## LOC103647355 (leucine--tRNA ligase), Zea mays

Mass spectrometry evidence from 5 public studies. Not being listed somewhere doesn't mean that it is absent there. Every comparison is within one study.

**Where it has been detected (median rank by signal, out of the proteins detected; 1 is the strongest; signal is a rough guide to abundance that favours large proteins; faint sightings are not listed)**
  root	no. 530 of 2200 (3 studies, 450 to 750)
  leaf	no. 720 of 1400 (2 studies, 580 to 850)
  root (Zea mays with Herbaspirillum seropedicae)	no. 730 of 1000 (1 study)

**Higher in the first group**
  PEG osmotic stress vs control in sensitive line — leaves of popcorn maize seedlings of the osmotic-sensitive inbred line 1877-3 — 1.8-fold (n=3)